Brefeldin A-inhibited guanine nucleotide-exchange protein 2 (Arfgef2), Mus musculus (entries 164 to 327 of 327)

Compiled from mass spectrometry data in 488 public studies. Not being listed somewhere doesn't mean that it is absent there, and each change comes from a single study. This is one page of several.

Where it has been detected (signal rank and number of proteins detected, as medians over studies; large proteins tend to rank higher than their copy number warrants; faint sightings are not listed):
- pelvis; #2800 of 6100 (1 study)
- T cells; #3000 of 6800 (2 studies, 2300 to 3700)
- neural progenitor cells; #2500 of 4600 (2 studies, 1300 to 3700)
- AML cells; #2700 of 5600 (1 study)
- gonadal adipose tissue; #2900 of 6400 (1 study)
- KPK cells; #2200 of 3700 (1 study)
- C2C12 cells; #2900 of 6100 (2 studies, 2400 to 3300)
- preCFU-E bone marrow progenitors; #2400 of 4400 (1 study)
- dentate gyrus; #2500 of 4700 (1 study)
- cortical thymic epithelial cells; #2000 of 2900 (1 study)
- heart infarct border zone; #2000 of 2900 (1 study)
- hippocampal neurons; #3300 of 8000 (1 study)
- NIH-3T3 cells; #2800 of 5700 (5 studies, 1600 to 3600)
- brain endothelial cells; #2600 of 4900 (4 studies, 1800 to 3300)
- induced regulatory T cells; #2300 of 3800 (1 study)
- marginal zone B cells; #2700 of 4900 (1 study)
- splenic marginal zone B cells; #2700 of 4900 (1 study)
- reprogrammed hepatocytes; #2400 of 3800 (1 study)
- preMegE bone marrow progenitors; #2500 of 4200 (1 study)
- thymus; #3500 of 7900 (2 studies, 3000 to 3900)
- CD4+ T cells; #3300 of 7100 (6 studies, 2700 to 4600)
- late 2-cell embryo; #2900 of 5200 (2 studies, 2700 to 3100)
- KP-1 cells; #2400 of 3600 (1 study)
- colon; #2800 of 4800 (7 studies, 900 to 5100)
- mast cells; #3200 of 6600 (1 study)
- nucleus pulposus; #2600 of 4300 (1 study)
- ileum; #3100 of 6100 (1 study)
- astrocytes; #3300 of 6800 (2 studies, 2800 to 3800)
- hematopoietic progenitor cells; #3300 of 6600 (1 study)
- glomerulus; #2700 of 4200 (3 studies, 2300 to 4100)
- J774A.1 cells; #3200 of 5900 (1 study)
- Hoxb8 progenitor cells; #2900 of 4800 (1 study)
- oocytes; #2900 of 4700 (2 studies, 2300 to 3400)
- BMA3.1A7 cells; #3100 of 5500 (1 study)
- splenic red pulp macrophages; #3400 of 6400 (1 study)
- primary hepatocytes; #3000 of 4900 (2 studies, 2600 to 3300)
- LM3 cells; #3200 of 5800 (1 study)
- thoracic aorta; #3800 of 7900 (1 study)
- forebrain excitatory neurons; #2900 of 4700 (1 study)
- epididymal white adipose tissue; #3300 of 6200 (3 studies, 2300 to 4300)
- sciatic nerve; #3600 of 7000 (3 studies, 3300 to 4200)
- late 1-cell embryo; #3100 of 5200 (2 studies, 3100 to 3200)
- CD8+ T cells; #3600 of 6900 (8 studies, middle half 2600 to 3800)
- left atrium; #3100 of 5300 (2 studies, 3000 to 3300)
- right atrium; #3200 of 5500 (2 studies, 3100 to 3300)
- left ventricle; #3000 of 4900 (4 studies, 2900 to 3200)
- natural killer cells; #3000 of 4600 (1 study)
- right ventricle; #3100 of 4900 (3 studies, 3000 to 3200)
- liver-recruited macrophages; #3000 of 4600 (1 study)
- hepatoma cells; #4300 of 8600 (1 study)
- MII oocytes; #3300 of 5200 (2 studies, 3100 to 3500)
- subcutaneous white adipose tissue; #3700 of 6100 (3 studies, 2900 to 4600)
- peritoneal macrophages; #3900 of 6800 (1 study)
- Neuro-2a cells; #4100 of 7200 (2 studies, 3800 to 4400)
- embryo; #3700 of 5700 (1 study)
- small cell lung cancer cells; #3700 of 5700 (1 study)
- cardiac outflow tract; #3900 of 6200 (1 study)
- MEF cells; #3500 of 5100 (1 study)
- head; #3900 of 5800 (1 study)
- ovary; #4000 of 5900 (1 study)
- mammary xenograft tumor (Homo sapiens with Mus musculus); #5600 of 8300 (1 study)

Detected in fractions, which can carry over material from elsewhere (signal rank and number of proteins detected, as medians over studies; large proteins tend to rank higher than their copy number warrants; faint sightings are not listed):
- tail tendon, soluble fraction; #410 of 2600 (1 study)
- brain endothelial cells, extracellular vesicles; #610 of 4900 (1 study)
- primary myoblasts, cytoplasm; #540 of 3800 (1 study)
- striatum synaptosomes, synaptosomes; #490 of 2500 (1 study)
- MH-S cells, extracellular vesicles; #700 of 4300 (1 study)
- cerebral cortex, synaptoneurosomes; #1000 of 8600 (1 study)
- brain, synaptosomes; #520 of 1800 (1 study)
- brain, membranes; #830 of 3900 (3 studies, 700 to 1000)
- striatum, synaptosomes; #1400 of 7800 (1 study)
- liver, cytoplasm; #1300 of 6600 (1 study)
- hippocampus, cytosol; #1500 of 7800 (1 study)
- lung, extracellular vesicles; #1000 of 3600 (1 study)
- heart, membranes; #1200 of 4900 (1 study)
- cerebral cortex, cytosol; #1600 of 8200 (1 study)
- liver, post-nuclear supernatant; #1100 of 3800 (1 study)
- cerebral cortex, synaptosomes; #1800 of 8100 (1 study)
- hippocampus, synaptosomes; #2100 of 8100 (1 study)
- bone marrow, membranes; #2200 of 8500 (1 study)

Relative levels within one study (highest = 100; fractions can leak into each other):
- BV-2 cells 100, cultured microglia 70, microglia 13
- brain 100, lung 87, bone marrow 83, stomach 81, down to heart 38
- paw skin 100, dorsal root ganglion 92, dorsal spinal cord 81, sciatic nerve 44

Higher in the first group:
- brain of C57BL/6J mice | 4 weeks vs 1 week of age | 1.6x (n=9)
- CD8 T cells from spleen of mice | Ant2 knockout vs wild type | quantified only in Ant2 knockout (n=5)
- cultured mouse cells with mutant ZNG1 vs cultured mouse cells with wild-type ZNG1 | ZNG1 mutant vs wild type, both with Beng50 | 1.6x (n=4)
- mouse EPP2 pancreatic cancer cells with doxycycline-induced Cas9 | Ctu1 knockout vs control, both with 50 nM rapamycin | 1.5x (n=5)
- mouse EPP2 pancreatic cancer cells with doxycycline-induced Cas9 | Elp3 knockout vs control, both with 50 nM rapamycin | 1.6x (n=5)
- heart of young mice | cardiac-specific Cox10 knockout vs wild type | 1.3x (n=5)
- neutrophils differentiated from mouse Hoxb8 cells for 4 days vs mouse Hoxb8 cell-derived progenitors, before differentiation | day 4 neutrophils vs day 0 progenitors, control cells | 2.8x (n=3)
- cultured mouse keratinocytes co-cultured with dermal fibroblasts | Foxn1 overexpression vs GFP control, both in hypoxia | 2.3x
- Slc33a1 knockout KPK mouse lung cancer cells | Slc33a1 knockout with empty vector vs Slc33a1 cDNA add-back | 1.3x (n=3)
- liver of adult male CD2F1 mice | C26 tumour-bearing cachexia vs PBS control, both vehicle-treated | 1.5x (n=4)
- oocyte-like cells (mini-oocytes) induced in culture from mouse embryonic stem cells vs fully grown oocytes collected from ovaries of mice | 4F mini-oocytes (day 21) vs in vivo fully grown oocytes | 1.6x (n=3)
- oocyte-like cells (mini-oocytes) induced in culture from mouse embryonic stem cells vs fully grown oocytes collected from ovaries of mice | 8F mini-oocytes (day 21) vs in vivo fully grown oocytes | 2x (n=3)
- neural stem cells differentiated in culture from mouse E14 embryonic stem cells | Mettl9 knockout vs wild type | quantified only in Mettl9 KO (n=3)
- primary hepatocytes isolated from liver of adult male C57BL/6NTac mice and 2D-cultured vs liver of adult male C57BL/6NTac mice | 24 h 2D culture of primary hepatocytes vs whole liver | 1.8x (n=8)
- sorted blood reticulocytes of mice | Maea conditional knockout vs wild type | 1.5x (n=3)
- sorted blood reticulocytes of mice | Ube2h conditional knockout (Vav1-Cre) vs wild type | 1.5x (n=3)
- sorted blood reticulocytes of mice | Maea conditional knockout (Vav1-Cre) vs wild type | 1.6x (n=2)
- sorted male germ cells from mouse testis | zygotene vs leptotene spermatocytes | 1.6x (n=3)

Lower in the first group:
- primary B cells from mouse lymph nodes | activated vs naive | 1.5x (n=3)
- B cells purified from lymph nodes of adult C57BL/6 mice | anti-IgM (40 h) vs naive | 1.7x (n=3)
- B cells purified from lymph nodes of adult C57BL/6 mice | anti-IgM + anti-CD40 (40 h) vs naive | 2x (n=3)
- isolated colonic epithelial cells of mice | Citrobacter rodentium infection (14 days) vs uninfected, in epithelial Dhps-deleted mice | 4.1x (n=3)
- EpCAM+ colonic epithelial cells sorted from distal colon of C57BL/6 mice | wild-type C. rodentium-attached cells (6 dpi) vs uninfected | 1.6x (n=3)
- EpCAM+ colonic epithelial cells sorted from distal colon of C57BL/6 mice | CRM12 C. rodentium-attached cells (6 dpi) vs uninfected | 1.7x (n=3)
- mouse embryonic stem cells (E14TG2a) differentiated towards epiblast-like cells | 48 h of epiblast-like cell induction vs untreated | 1.5x (n=4)
- heart tissue of mice | heterozygous Chchd10 mutant knock-in vs wild type | 1.7x (n=4)
- cultured primary mouse mast cells | IgE and IL-4 vs untreated | 1.6x (n=4)
- oocytes isolated from mouse ovaries | postnatal day 15 vs day 10 | 3.2x (n=6)

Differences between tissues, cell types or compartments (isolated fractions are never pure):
- Mus musculus | isolated brain endothelial cells vs full brain tissue | 1.5x lower (n=4)
- Mus musculus | GFP-positive interneurons vs GFP-negative cells, both sham | 3.6x higher (n=6)
- Mus musculus | liver vs brain | 1.4x lower (n=2)
- Mus musculus | liver vs brain | 1.3x lower (n=2)
- Mus musculus | mesangial cells vs endothelial cells | 1.6x lower (n=5)
- Mus musculus T-cell blasts | exosomes vs parental cell lysate | 26x higher (n=3)
- Mus musculus T-cell blasts | TIS vs parental cell lysate | 5.3x higher (n=3)
- Mus musculus | thymus vs spleen | 4.1x lower (n=3)

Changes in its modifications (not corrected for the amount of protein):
- S1031 phosphorylation (A2A5R2): cortex of 4-6 week-old mice | TrkC D240A;D242A knock-in vs wild type | 1.4x higher (n=4)
- S1031 phosphorylation (A2A5R2): hippocampus of adult male C57BL/6N mice | pilocarpine-induced status epilepticus vs mock treatment, both 4 h after, diazepam given to both | 1.3x lower (n=4)
- S1031 phosphorylation (A2A5R2): isolated pancreatic islets of mice | norepinephrine (30 min) vs untreated | 1.9x lower (n=3)
- S1036 phosphorylation (A2A5R2): cortex of 4-6 week-old mice | TrkC D240A;D242A knock-in vs wild type | 1.3x higher (n=4)
- S1518 phosphorylation (A2A5R2): mouse 3T3-L1 adipocytes differentiated in culture | insulin (100 nM, 10 min) vs no insulin, in control cells | 2.1x lower (n=6)
- S1518 phosphorylation (A2A5R2): mouse 3T3-L1 adipocytes differentiated in culture | chronic insulin vs untreated, both insulin-stimulated | 1.9x lower (n=4)
- S1518 phosphorylation (A2A5R2): mouse 3T3-L1 adipocytes differentiated in culture | dexamethasone vs untreated, both unstimulated | 2.7x lower (n=4)
- S1518 phosphorylation (A2A5R2): mouse 3T3-L1 adipocytes differentiated in culture | TNF vs untreated, both unstimulated | 2.7x lower (n=4)
- S1518 phosphorylation (A2A5R2): mouse 3T3-L1 adipocytes differentiated in culture | antimycin A vs untreated, both unstimulated | 1.9x lower (n=4)
- S1518 phosphorylation (A2A5R2): mouse Ba/F3 pro-B cells expressing JAK2 | JAK2 V617F vs wild-type JAK2, both untreated | 2x higher (n=4)
- S1520 phosphorylation (A2A5R2): mouse 3T3-L1 adipocytes differentiated in culture | chronic insulin vs untreated, both insulin-stimulated | 2.9x lower (n=4)
- S1520 phosphorylation (A2A5R2): mouse 3T3-L1 adipocytes differentiated in culture | dexamethasone vs untreated, both unstimulated | 2.6x lower (n=4)
- S1520 phosphorylation (A2A5R2): mouse Ba/F3 pro-B cells expressing JAK2 | JAK2 V617F vs wild-type JAK2, both untreated | 2x higher (n=4)
- S1521 phosphorylation (A2A5R2): mouse 3T3-L1 adipocytes differentiated in culture | insulin (100 nM, 10 min) vs no insulin, in control cells | 1.9x lower (n=6)
- S1521 phosphorylation (A2A5R2): mouse 3T3-L1 adipocytes differentiated in culture | dexamethasone vs untreated, both unstimulated | 2.5x lower (n=4)
- S1521 phosphorylation (A2A5R2): mouse 3T3-L1 adipocytes differentiated in culture | TNF vs untreated, both unstimulated | 2.1x lower (n=4)
- S1532 phosphorylation (A2A5R2): ULK1/ULK2 double knockout mouse embryonic fibroblasts | HBSS starvation (1 h) vs fed DMEM, in ULK1-re-expressing cells | 1.5x higher (n=5)
- S1532+S1535 phosphorylation (A2A5R2): cortex of 4-6 week-old mice | TrkC D240A;D242A knock-in vs wild type | 1.3x higher (n=4)
- S218 phosphorylation (A2A5R2): mouse Ba/F3 pro-B cells expressing JAK2 | EPO vs untreated, wild-type JAK2 | 1.6x lower (n=4)
- S218 phosphorylation (A2A5R2): mouse Ba/F3 pro-B cells expressing JAK2 V617F | MEK inhibitor vs DMSO | 1.7x lower (n=4)
- S218 phosphorylation (A2A5R2): mouse embryonic stem cells (E14TG2a) differentiated towards epiblast-like cells | 72 h of epiblast-like cell induction vs untreated | 3.9x lower (n=4)
- S218 phosphorylation (A2A5R2): liver of mice | long-acting glucagon analogue vs vehicle, chow diet | 1.7x lower (n=4)
- S218 phosphorylation (A2A5R2): liver of mice | long-acting glucagon analogue vs vehicle, wild type on high-fat diet | 2.1x lower (n=4)
- S218 phosphorylation (A2A5R2): mouse mammary tumour cells with a conditional p38a (Mapk14) allele, SILAC-labelled cultures, phosphopeptide-enriched | p38a deletion (4-hydroxytamoxifen) vs ethanol vehicle | 1.8x higher (n=7)
- S218 phosphorylation (A2A5R2): mouse NIH3T3 cell clones stably expressing human Erk1 | BVD-523 vs no inhibitor, Erk1 R84S, day 3 | 1.8x higher (n=3)
- S227 phosphorylation (A2A5R2): mouse 3T3-L1 adipocytes differentiated in culture | dexamethasone vs untreated, both unstimulated | 1.5x lower (n=4)
- S227 phosphorylation (A2A5R2): mouse Ba/F3 pro-B cells expressing JAK2 | JAK2 V617F vs wild-type JAK2, both untreated | 1.6x lower (n=4)
- S227 phosphorylation (A2A5R2): mouse embryonic stem cells (E14TG2a) differentiated towards epiblast-like cells | 72 h of epiblast-like cell induction vs untreated | 2.5x lower (n=4)
- S227 phosphorylation (A2A5R2): liver of mice | long-acting glucagon analogue vs vehicle, chow diet | 1.7x lower (n=4)
- S227 phosphorylation (A2A5R2): liver of mice | long-acting glucagon analogue vs vehicle, wild type on high-fat diet | 1.9x lower (n=4)
- S240 phosphorylation (A2A5R2): mouse Ba/F3 pro-B cells expressing JAK2 | EPO vs untreated, wild-type JAK2 | 1.7x lower (n=4)
- S264 phosphorylation (A2A5R2): ULK1/ULK2 double knockout mouse embryonic fibroblasts | HBSS starvation (1 h) vs fed DMEM, in ULK1-re-expressing cells | 1.5x higher (n=5)
- S276 phosphorylation (A2A5R2): ULK1/ULK2 double knockout mouse embryonic fibroblasts | HBSS starvation (1 h) vs fed DMEM, in ULK1-re-expressing cells | 1.6x higher (n=5)
- S355 phosphorylation (UID76196): mouse IB10 embryonic stem cells | 1 Gy X-rays vs unirradiated, 5 min after irradiation | 1.8x higher (n=6)
- S355 phosphorylation (UID76196): mouse IB10 embryonic stem cells | 0.1 Gy X-rays vs unirradiated, 24 h after irradiation | 1.9x higher (n=6)
- S356 phosphorylation (A2A5R2): mouse Ba/F3 pro-B cells expressing JAK2 V617F | Ybx1 shRNA knockdown vs non-targeting shRNA | 2.4x lower (n=4)
- S621 phosphorylation (A2A5R2): mouse Ba/F3 pro-B cells expressing JAK2 V617F | Ybx1 shRNA knockdown vs non-targeting shRNA | 1.6x higher (n=4)
- S621 phosphorylation (A2A5R2): Erk1-knockout, Erk2-null mouse embryonic stem cells expressing analogue-sensitive Erk2 Q103A and inducible cRAF-ErT2 | 4OHT induction of cRAF-ErT2 (2 h) vs non-induced, both with DMSO | 1.7x higher (n=3)
- S621 phosphorylation (A2A5R2): Erk1-knockout, Erk2-null mouse embryonic stem cells expressing analogue-sensitive Erk2 Q103A and inducible cRAF-ErT2 | 1-NM-PP1 vs DMSO pretreatment, both with 4OHT induction | 1.4x lower (n=3)
- S621 phosphorylation (A2A5R2): quiescent primary lung fibroblasts from mice, grown to confluence in culture | 450 mOsm/l medium vs 350 mOsm/l control, both at 37 °C | 1.3x higher (n=2)
- S621 phosphorylation (A2A5R2): mouse NMuMG mammary epithelial cells stably expressing the indicated construct | Fgfr2 lacking exon 18 overexpression vs GFP | 2.2x lower (n=4)
- S624 phosphorylation (A2A5R2): mouse Ba/F3 pro-B cells expressing JAK2 | EPO vs untreated, wild-type JAK2 | 2.2x lower (n=4)
- S624 phosphorylation (A2A5R2): Erk1-knockout, Erk2-null mouse embryonic stem cells expressing analogue-sensitive Erk2 Q103A and inducible cRAF-ErT2 | 4OHT induction of cRAF-ErT2 (2 h) vs non-induced, both with DMSO | 2.1x higher (n=3)
- T244 phosphorylation (A2A5R2): mouse Ba/F3 pro-B cells expressing JAK2 | JAK2 V617F vs wild-type JAK2, both untreated | 1.8x lower (n=4)
- T244 phosphorylation (A2A5R2): mouse Ba/F3 cells expressing FLT3-ITD with the insertion in the juxtamembrane domain | quizartinib (24 h) vs untreated | 2.8x lower (n=4)
- T244 phosphorylation (A2A5R2): Erk1-knockout, Erk2-null mouse embryonic stem cells expressing analogue-sensitive Erk2 Q103A and inducible cRAF-ErT2 | 1-NM-PP1 vs DMSO pretreatment, both with 4OHT induction | 1.6x higher (n=3)